== XP_017273680.1 (60S ribosomal protein L23a) in Kryptolebias marmoratus ==

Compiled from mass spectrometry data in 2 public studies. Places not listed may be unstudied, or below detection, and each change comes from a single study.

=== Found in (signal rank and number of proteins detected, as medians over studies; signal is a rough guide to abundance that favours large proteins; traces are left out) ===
* liver	no. 220 of 800 (1 study)
* gonad	no. 180 of 370 (1 study)
* forebrain	no. 510 of 1200 (1 study)